# Human SH-SY5Y neuroblastoma cells differentiated for 10 days compared with undifferentiated cells (rows 1–497 of 3480)

SH-SY5Y neuroblastoma cells can be induced to stop dividing and take on neuron-like features, which makes them a common model of human neurons. In this comparison, wild-type cells that were differentiated for 10 days are set against undifferentiated wild-type cells, with whole-cell lysates measured by label-free data-independent mass spectrometry. The work was part of a study of ANO10 (anoctamin 10), a gene linked to a recessive cerebellar ataxia.

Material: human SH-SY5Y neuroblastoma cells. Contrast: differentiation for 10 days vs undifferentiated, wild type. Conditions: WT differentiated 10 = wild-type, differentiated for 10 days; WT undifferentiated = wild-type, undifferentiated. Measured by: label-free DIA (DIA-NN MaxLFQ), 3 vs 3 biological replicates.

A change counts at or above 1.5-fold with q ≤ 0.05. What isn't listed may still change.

Of 8401 proteins compared, 1773 were higher and 1707 lower in “WT differentiated 10” than in “WT undifferentiated”.

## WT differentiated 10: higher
DHRS3  120×, 3/3 agree, q=5e-08
ICAM1  28×, 3/3 agree, q=7e-09
IFIT2  21×, 3/3 agree, q=1e-06
CDKN2A  17×, 3/3 agree, q=3e-07
NCAM2  15×, 3/3 agree, q=1e-08
MAOB  13×, 2/2 agree, q=1e-06
ITGA1  12×, 3/3 agree, q=2e-08
ITGB4  11×, 3/3 agree, q=4e-07
CNTN1  10×, 3/3 agree, q=1e-07
PDE5A  9.7×, 3/3 agree, q=6e-09
PSAP  9.7×, 3/3 agree, q=1e-07
COLEC12  9.2×, 3/3 agree, q=1e-07
MGP  8.4×, 3/3 agree, q=1e-06
GDF15  8.4×, 3/3 agree, q=4e-05
SOD2  8.3×, 3/3 agree, q=1e-06
TLR3  8.2×, 3/3 agree, q=2e-07
GALNT12  7.8×, 3/3 agree, q=2e-05
PALMD  7.7×, 3/3 agree, q=6e-07
PPP1R12B  7.6×, 3/3 agree, q=8e-08
SLC7A5  7.5×, 3/3 agree, q=6e-08
PTPRJ  7.4×, 3/3 agree, q=5e-06
FLNB  7.3×, 3/3 agree, q=5e-08
LTBP3  7.3×, 3/3 agree, q=4e-08
ANXA3  7.1×, 3/3 agree, q=9e-09
PLAT  7.1×, 3/3 agree, q=4e-08
DCLK1  7.1×, 3/3 agree, q=6e-08
SLC3A2  7×, 3/3 agree, q=7e-08
PBXIP1  7×, 3/3 agree, q=6e-08
COQ9  7×, 3/3 agree, q=2e-06
ABHD4  6.9×, 3/3 agree, q=3e-07
ASL  6.9×, 3/3 agree, q=7e-09
GPC6  6.8×, 3/3 agree, q=3e-06
FAR2  6.7×, 3/3 agree, q=3e-07
NMT2  6.6×, 3/3 agree, q=1e-08
FAP  6.4×, 3/3 agree, q=1e-07
RBM20  6.3×, 3/3 agree, q=1e-06
UPP1  6.1×, 3/3 agree, q=9e-09
LIMCH1  6×, 3/3 agree, q=7e-08
WARS1  6×, 3/3 agree, q=9e-09
EFHD2  5.9×, 3/3 agree, q=2e-07
IFIT3  5.9×, 3/3 agree, q=1e-07
BCL2L11  5.9×, 3/3 agree, q=1e-05
ITGB3  5.8×, 3/3 agree, q=4e-08
ALDH3B1  5.7×, 3/3 agree, q=9e-08
ALDH4A1  5.7×, 3/3 agree, q=9e-09
TSC22D2  5.7×, 3/3 agree, q=3e-07
SQSTM1  5.7×, 3/3 agree, q=5e-07
GM2A  5.6×, 3/3 agree, q=5e-07
FHIT  5.6×, 3/3 agree, q=3e-06
SLC44A5  5.6×, 3/3 agree, q=3e-07
GPNMB  5.4×, 3/3 agree, q=9e-09
DDR1  5.3×, 3/3 agree, q=4e-07
TGM2  5.2×, 3/3 agree, q=9e-09
MIEF2  5.2×, 3/3 agree, q=2e-06
ITGA4  5.2×, 3/3 agree, q=9e-09
GDPD1  5.2×, 3/3 agree, q=8e-08
NUDT14  5.1×, 3/3 agree, q=9e-07
RRAD  5.1×, 3/3 agree, q=3e-05
SDC4  5.1×, 3/3 agree, q=5e-07
CTH  5.1×, 3/3 agree, q=7e-08
SLFN5  5.1×, 3/3 agree, q=6e-08
ARSD  5×, 3/3 agree, q=3e-07
RNF13  5×, 3/3 agree, q=9e-07
CRABP2  4.9×, 3/3 agree, q=1e-07
PRR15  4.9×, 3/3 agree, q=9e-06
PCDHB7  4.9×, 3/3 agree, q=4e-05
SLC17A5  4.8×, 3/3 agree, q=1e-07
PROS1  4.8×, 3/3 agree, q=1e-07
PGPEP1  4.7×, 3/3 agree, q=5e-08
BTN3A3  4.7×, 3/3 agree, q=4e-06
VLDLR  4.7×, 3/3 agree, q=6e-08
MAST4  4.6×, 3/3 agree, q=7e-07
TAP2  4.6×, 3/3 agree, q=1e-07
SLC35F6  4.5×, 3/3 agree, q=2e-06
ETFRF1  4.5×, 3/3 agree, q=6e-07
NENF  4.4×, 3/3 agree, q=1e-05
PCDHB10  4.4×, 3/3 agree, q=8e-06
GAS2  4.4×, 3/3 agree, q=3e-05
SAMD9L  4.4×, 3/3 agree, q=9e-08
TIMM8B  4.3×, 3/3 agree, q=2e-05
MAOA  4.3×, 3/3 agree, q=2e-07
APOL2  4.3×, 3/3 agree, q=2e-08
LIPA  4.2×, 3/3 agree, q=4e-07
LIFR  4.2×, 3/3 agree, q=4e-08
DHCR7  4.1×, 3/3 agree, q=7e-07
HSPA12A  4.1×, 3/3 agree, q=6e-07
HLA-C  4.1×, 3/3 agree, q=4e-06
FBLL1  4.1×, 3/3 agree, q=7e-07
PSMB9  4.1×, 3/3 agree, q=3e-07
ADCK1  4×, 3/3 agree, q=2e-06
BLVRB  4×, 3/3 agree, q=4e-06
LACTB  4×, 3/3 agree, q=3e-07
MANSC1  4×, 3/3 agree, q=2e-05
RARB  4×, 3/3 agree, q=0.0002
ZDHHC14  4×, 3/3 agree, q=5e-07
RNASEL  4×, 3/3 agree, q=2e-05
ASAH1  3.9×, 3/3 agree, q=1e-07
PTGIS  3.9×, 3/3 agree, q=3e-07
MFSD1  3.9×, 3/3 agree, q=2e-07
LAPTM4B  3.9×, 3/3 agree, q=3e-06
CTSO  3.9×, 3/3 agree, q=1e-06
C1QTNF6  3.9×, 3/3 agree, q=8e-08
QPRT  3.9×, 3/3 agree, q=3e-06
AK4  3.9×, 3/3 agree, q=4e-08
NAXD  3.9×, 3/3 agree, q=2e-05
MDK  3.9×, 3/3 agree, q=6e-07
SPNS1  3.8×, 3/3 agree, q=7e-07
RCN1  3.8×, 3/3 agree, q=2e-05
TAP1  3.8×, 3/3 agree, q=8e-08
GBA1  3.8×, 3/3 agree, q=2e-07
IFIT1  3.7×, 3/3 agree, q=4e-08
PGAP6  3.7×, 3/3 agree, q=6e-07
CNPY2  3.7×, 3/3 agree, q=5e-05
COTL1  3.7×, 3/3 agree, q=1e-07
CTSB  3.7×, 3/3 agree, q=4e-08
PARP9  3.7×, 3/3 agree, q=1e-07
NIPSNAP3A  3.7×, 3/3 agree, q=2e-07
CCDC90B  3.7×, 3/3 agree, q=3e-06
GAA  3.6×, 3/3 agree, q=5e-08
BCL2L13  3.6×, 3/3 agree, q=2e-05
TMEM186  3.6×, 3/3 agree, q=4e-05
LACTB2  3.6×, 3/3 agree, q=6e-08
GPRC5B  3.6×, 3/3 agree, q=2e-06
NNMT  3.6×, 3/3 agree, q=6e-08
FAHD1  3.6×, 3/3 agree, q=1e-05
LAMTOR3  3.6×, 3/3 agree, q=3e-05
TIMM13  3.6×, 3/3 agree, q=4e-06

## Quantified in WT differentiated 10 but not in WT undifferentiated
CFI  3/3 replicates
CYP26B1  3/3 replicates
CYP26A1  3/3 replicates
IGFBP6  3/3 replicates
ANGPTL4  3/3 replicates
HAS2  3/3 replicates
PLK2  3/3 replicates
LIF  3/3 replicates
METAP1D  3/3 replicates
OMA1  3/3 replicates
PKP2  3/3 replicates
VSIR  3/3 replicates
NHLRC3  3/3 replicates
CRYGC  3/3 replicates
GSAP  3/3 replicates
NAALAD2  3/3 replicates
CSF1  3/3 replicates
FBXO27  3/3 replicates
GPRC5A  3/3 replicates
CYP24A1  3/3 replicates
HTD2  3/3 replicates
GABARAPL1  3/3 replicates
PRICKLE1  3/3 replicates
BBS5  3/3 replicates
CDIN1  3/3 replicates
IGFBP5  3/3 replicates
CEBPB  3/3 replicates
SLC16A9  3/3 replicates
PAWR  3/3 replicates
CASP1  3/3 replicates
LCA5  3/3 replicates
PRRT3  3/3 replicates
KCTD13  3/3 replicates
PLPP7  3/3 replicates
PLAAT3  3/3 replicates
NCR3LG1  3/3 replicates
CDO1  3/3 replicates
ZDHHC15  3/3 replicates
ZBTB20  3/3 replicates
GASK1B  3/3 replicates
ABTB2  3/3 replicates
CRLF1  3/3 replicates
SEL1L3  3/3 replicates
MAST1  3/3 replicates
PDGFA  3/3 replicates
SPTBN4  3/3 replicates
DNAJC28  3/3 replicates
ZNF28  3/3 replicates
BTN3A1  3/3 replicates
WNT2B  3/3 replicates
DRAM2  3/3 replicates
HEBP2  3/3 replicates
CFH  3/3 replicates
EPB41L4A  3/3 replicates
SULF2  3/3 replicates
TSPAN15  3/3 replicates
MAGEB1  3/3 replicates
STRA6  3/3 replicates
ACVR2A  3/3 replicates
GRIK2  3/3 replicates
FAM13B  3/3 replicates
TMEM59L  3/3 replicates
POPDC2  3/3 replicates
ELAPOR1  3/3 replicates
ZNF329  3/3 replicates
TIMM8A  3/3 replicates
DGCR2  3/3 replicates
TMCC3  3/3 replicates
TCAF2  3/3 replicates
ARHGEF37  3/3 replicates
RIPOR2  3/3 replicates
ATP10D  3/3 replicates
ABCG2  3/3 replicates
TXNDC11  3/3 replicates
HYKK  3/3 replicates
PHLDB3  3/3 replicates
SCN9A  3/3 replicates
FAXC  3/3 replicates
BHLHE40  3/3 replicates
SEPTIN4  3/3 replicates
MTMR8  3/3 replicates
RAB38  3/3 replicates
RAPGEF4  3/3 replicates
CNKSR2  3/3 replicates
SLC2A8  3/3 replicates
KDM4C  3/3 replicates
CLSTN3  3/3 replicates
NLGN1  3/3 replicates
ERICH5  3/3 replicates
FBXO10  3/3 replicates
ACADL  3/3 replicates
ACVR1B  3/3 replicates
RNF24  3/3 replicates
RCBTB2  3/3 replicates
GTDC1  3/3 replicates
WSB2  3/3 replicates
PDGFD  3/3 replicates
ATP6V1E2  3/3 replicates
ADAM21  3/3 replicates
CD38  3/3 replicates
ORAI3  3/3 replicates
SOCS3  3/3 replicates
C1QTNF1  3/3 replicates
SLC25A39  3/3 replicates
ENPP4  3/3 replicates
SHC2  3/3 replicates
LRRC24  3/3 replicates
LPAR2  3/3 replicates
PTPRB  3/3 replicates
PTP4A3  3/3 replicates
ST3GAL3  3/3 replicates
ZNF875  3/3 replicates
RRAGD  3/3 replicates
LRRC1  3/3 replicates
TMEM130  3/3 replicates

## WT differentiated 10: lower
NUF2  56×, 2/2 agree, q=3e-08
CDC20  38×, 2/2 agree, q=1e-07
SHCBP1  32×, 2/2 agree, q=8e-08
ANLN  29×, 3/3 agree, q=1e-07
LAMP5  29×, 2/2 agree, q=1e-07
RRM2  28×, 3/3 agree, q=5e-08
TK1  27×, 3/3 agree, q=9e-09
AURKB  26×, 2/2 agree, q=4e-06
TYMS  24×, 3/3 agree, q=4e-08
KIF11  23×, 3/3 agree, q=9e-09
DLGAP5  22×, 3/3 agree, q=2e-07
PRC1  22×, 3/3 agree, q=4e-08
TACC3  22×, 3/3 agree, q=8e-07
CRYBG1  22×, 3/3 agree, q=6e-09
TOP2A  22×, 3/3 agree, q=6e-09
TNC  21×, 3/3 agree, q=9e-09
IQGAP3  21×, 3/3 agree, q=9e-09
MKI67  20×, 3/3 agree, q=4e-09
SELENOH  19×, 3/3 agree, q=4e-08
CKAP2  19×, 2/2 agree, q=1e-05
SPAG5  18×, 3/3 agree, q=5e-07
UHRF1  17×, 3/3 agree, q=6e-09
PBK  17×, 3/3 agree, q=1e-07
KIF23  15×, 3/3 agree, q=6e-08
SPC25  15×, 3/3 agree, q=4e-08
DIAPH3  15×, 3/3 agree, q=1e-07
FANCI  15×, 3/3 agree, q=8e-07
KIFC1  14×, 3/3 agree, q=2e-07
GREM1  14×, 3/3 agree, q=3e-05
TTK  14×, 3/3 agree, q=2e-07
NCAPD2  14×, 3/3 agree, q=3e-08
KIF4A  14×, 3/3 agree, q=2e-07
TPX2  14×, 3/3 agree, q=3e-07
FBLN5  13×, 3/3 agree, q=2e-07
CDK1  13×, 3/3 agree, q=8e-08
CCNB1  13×, 2/2 agree, q=6e-06
CENPH  12×, 3/3 agree, q=6e-05
NCAPG  12×, 3/3 agree, q=2e-08
NDC80  12×, 3/3 agree, q=8e-07
ECT2  12×, 3/3 agree, q=2e-07
NCAPH  12×, 3/3 agree, q=9e-08
ERCC6L  12×, 3/3 agree, q=2e-08
UBE2T  12×, 3/3 agree, q=4e-08
UBE2S  12×, 3/3 agree, q=4e-08
RAD18  11×, 3/3 agree, q=1e-06
NCAPG2  11×, 3/3 agree, q=2e-06
WDHD1  11×, 3/3 agree, q=9e-09
NCAPD3  11×, 3/3 agree, q=4e-08
SKP2  11×, 3/3 agree, q=8e-08
SPDL1  11×, 3/3 agree, q=6e-08
CENPF  11×, 3/3 agree, q=9e-05
HELLS  10×, 2/2 agree, q=6e-06
RACGAP1  10×, 3/3 agree, q=9e-09
TIMELESS  10×, 2/2 agree, q=1e-06
CTHRC1  10×, 3/3 agree, q=6e-09
LRRC17  9.9×, 2/2 agree, q=1e-06
PRIM1  9.8×, 3/3 agree, q=6e-09
SMC4  9.7×, 3/3 agree, q=1e-08
CKS1B  9.7×, 3/3 agree, q=1e-08
LMCD1  9.5×, 3/3 agree, q=2e-08
TNS1  8.9×, 3/3 agree, q=2e-08
CHAF1B  8.8×, 3/3 agree, q=9e-09
CIT  8.7×, 3/3 agree, q=4e-05
MCM7  8.7×, 3/3 agree, q=9e-09
MCM2  8.7×, 3/3 agree, q=6e-09
MCM5  8.3×, 3/3 agree, q=6e-09
SLC38A4  8.3×, 3/3 agree, q=5e-08
MCM6  8.2×, 3/3 agree, q=6e-09
GINS4  8.1×, 2/2 agree, q=0.009
NRK  8.1×, 3/3 agree, q=6e-06
MCM4  8.1×, 3/3 agree, q=9e-09
CENPS  8×, 2/2 agree, q=3e-05
DNMT1  7.9×, 3/3 agree, q=6e-09
DHFR  7.9×, 3/3 agree, q=2e-07
RRM1  7.7×, 3/3 agree, q=7e-09
SMC2  7.7×, 3/3 agree, q=9e-09
MCM3  7.6×, 3/3 agree, q=7e-09
MSN  7.6×, 3/3 agree, q=1e-08
MICAL2  7.4×, 3/3 agree, q=3e-07
LIG1  7.3×, 3/3 agree, q=2e-08
ZNF217  7.2×, 3/3 agree, q=3e-07
S100A6  7.2×, 3/3 agree, q=6e-08
SUN2  7.2×, 3/3 agree, q=1e-07
SPC24  7.1×, 2/2 agree, q=5e-07
BUB1B  7×, 3/3 agree, q=6e-08
KIF14  7×, 3/3 agree, q=8e-07
HJURP  7×, 2/2 agree, q=1e-06
POLA2  6.9×, 3/3 agree, q=4e-06
RMI1  6.9×, 2/2 agree, q=2e-06
PRSS23  6.7×, 3/3 agree, q=6e-07
POLA1  6.7×, 3/3 agree, q=5e-08
S100A16  6.6×, 3/3 agree, q=9e-07
PLCXD3  6.6×, 3/3 agree, q=5e-07
PRIM2  6.4×, 3/3 agree, q=6e-08
NSD2  6.4×, 3/3 agree, q=3e-08
BGN  6.4×, 3/3 agree, q=3e-07
TMPO  6.2×, 3/3 agree, q=9e-09
PEG10  6.2×, 3/3 agree, q=6e-08
FADS1  6.2×, 3/3 agree, q=2e-08
SELENOT  6.1×, 3/3 agree, q=2e-06
CHTF18  6×, 3/3 agree, q=2e-07
CHEK1  6×, 3/3 agree, q=4e-08
NEK7  5.9×, 3/3 agree, q=9e-09
RAD51C  5.9×, 3/3 agree, q=4e-07
NCAPH2  5.9×, 3/3 agree, q=9e-06
KIF15  5.7×, 2/2 agree, q=2e-05
KNTC1  5.7×, 3/3 agree, q=3e-08
CHAF1A  5.7×, 3/3 agree, q=3e-07
KPNA2  5.7×, 3/3 agree, q=9e-09
ZWILCH  5.6×, 3/3 agree, q=2e-07
AXL  5.6×, 3/3 agree, q=2e-05
ST3GAL5  5.6×, 3/3 agree, q=6e-07
HMMR  5.6×, 3/3 agree, q=8e-06
CEP78  5.6×, 3/3 agree, q=3e-07
DKK3  5.5×, 3/3 agree, q=7e-06
TONSL  5.4×, 2/2 agree, q=0.0002
SEMA5A  5.4×, 3/3 agree, q=7e-06
VEGFC  5.3×, 3/3 agree, q=0.0001
RIF1  5.3×, 3/3 agree, q=4e-08
CCDC138  5.1×, 2/2 agree, q=0.0001
EGFR  5×, 3/3 agree, q=9e-09
ADAM12  5×, 3/3 agree, q=8e-07
TRIP6  5×, 3/3 agree, q=7e-08
MAD2L1  5×, 3/3 agree, q=1e-08
PCOLCE  5×, 3/3 agree, q=4e-08
HAT1  4.9×, 3/3 agree, q=9e-09
SHROOM1  4.9×, 2/2 agree, q=5e-05

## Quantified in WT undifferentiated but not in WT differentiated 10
OLFML3  3/3 replicates
PCLAF  3/3 replicates
PIMREG  3/3 replicates
GTSE1  3/3 replicates
CCNB2  3/3 replicates
GMNN  3/3 replicates
SNAP91  3/3 replicates
CLSPN  3/3 replicates
INCENP  3/3 replicates
CDCA8  3/3 replicates
ORC6  3/3 replicates
KIF22  3/3 replicates
POLE  3/3 replicates
ASPM  3/3 replicates
GINS1  3/3 replicates
USP1  3/3 replicates
ROR2  3/3 replicates
KNL1  3/3 replicates
CDCA5  3/3 replicates
DDC  3/3 replicates
ASF1B  3/3 replicates
CDC45  3/3 replicates
SKA2  3/3 replicates
CCNA2  3/3 replicates
FBXO5  3/3 replicates
UBE2C  3/3 replicates
ECM1  3/3 replicates
PKMYT1  3/3 replicates
SKA3  3/3 replicates
ITGA11  3/3 replicates
FAM168A  3/3 replicates
MASTL  3/3 replicates
TEDC1  3/3 replicates
BUB1  3/3 replicates
KIF18B  3/3 replicates
ELMO1  3/3 replicates
PSRC1  3/3 replicates
RAD54B  3/3 replicates
CEMIP  3/3 replicates
PSMC3IP  3/3 replicates
RTL1  3/3 replicates
FAM83D  3/3 replicates
CENPU  3/3 replicates
WDR76  3/3 replicates
POC1A  3/3 replicates
CDC6  3/3 replicates
CENPM  3/3 replicates
ARG2  3/3 replicates
RMI2  3/3 replicates
DBH  3/3 replicates
CRABP1  3/3 replicates
CYGB  3/3 replicates
MAFF  3/3 replicates
BARD1  3/3 replicates
SUV39H1  3/3 replicates
EXO1  3/3 replicates
GINS2  3/3 replicates
WDR62  3/3 replicates
RTKN2  3/3 replicates
RECQL4  3/3 replicates
MCM8  3/3 replicates
DCX  3/3 replicates
MIS18A  3/3 replicates
CKAP2L  3/3 replicates
POLE4  3/3 replicates
SAPCD2  3/3 replicates
CENPI  3/3 replicates
TFAP4  3/3 replicates
KIF20B  3/3 replicates
PLXND1  3/3 replicates
FGF5  3/3 replicates
CDCA2  3/3 replicates
ESCO2  3/3 replicates
ESPL1  3/3 replicates
COL6A3  3/3 replicates
MCM10  3/3 replicates
ARHGAP11A  3/3 replicates
SGO2  3/3 replicates
FBXL3  3/3 replicates
BIRC5  3/3 replicates
FANCB  3/3 replicates
DNALI1  3/3 replicates
DUSP4  3/3 replicates
CLCA2  3/3 replicates
ELN  3/3 replicates
FAM111B  3/3 replicates
CENPO  3/3 replicates
FANCG  3/3 replicates
CENPN  3/3 replicates
ST6GAL2  3/3 replicates
GINS3  3/3 replicates
KIF18A  3/3 replicates
ZNF410  3/3 replicates
MYBL1  3/3 replicates
DKK1  3/3 replicates
NRGN  3/3 replicates
XRCC3  3/3 replicates
MYBL2  3/3 replicates
MOSPD3  3/3 replicates
CDCA7  3/3 replicates
FANCL  3/3 replicates
DNA2  3/3 replicates
PHLPP2  3/3 replicates
RFWD3  3/3 replicates
NUAK1  3/3 replicates
PAQR4  3/3 replicates
SLITRK6  3/3 replicates
FANCA  3/3 replicates
CENPQ  3/3 replicates
E2F6  3/3 replicates
CENPP  3/3 replicates
TROAP  3/3 replicates
PPP2R3C  3/3 replicates
DONSON  3/3 replicates
SGO1  3/3 replicates
USP37  3/3 replicates
CENPE  3/3 replicates
CDC7  3/3 replicates
ARHGAP19  3/3 replicates
NET1  3/3 replicates
FLT1  3/3 replicates
LRR1  3/3 replicates
DOT1L  3/3 replicates
RCOR2  3/3 replicates
RNF152  3/3 replicates
CENPL  3/3 replicates
COL7A1  3/3 replicates
SCLT1  3/3 replicates

Proteins of mitosis and DNA replication, including Ki-67, topoisomerase 2-alpha, aurora kinase B, CDC20 and thymidylate synthase, are far lower or not detected after differentiation, as expected when cells leave the cell cycle. Among the strongest rises are DHRS3, CYP26A1 and CYP26B1, classic targets of retinoic acid signalling, together with several interferon- and STAT3-linked proteins such as IFIT2, ICAM1, SOCS3 and LIF. SH-SY5Y cultures mix neuroblast-like and flat substrate-adherent cells, so part of the change may reflect a shift between these cell types.